== Pitrm1 – Presequence protease mitochondrial, Mesocricetus auratus [A0A1U8BVG0] ==

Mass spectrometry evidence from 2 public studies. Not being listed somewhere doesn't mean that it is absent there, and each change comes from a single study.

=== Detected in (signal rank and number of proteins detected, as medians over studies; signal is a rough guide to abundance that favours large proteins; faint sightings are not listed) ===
BHK-21 cells	rank 110 of 7000 (1 study)
inferior colliculus	rank 1300 of 5000 (1 study)

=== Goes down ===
4 °C cold exposure vs 37 °C [hamster BHK-21 fibroblast cells]: 1.4-fold (n=4)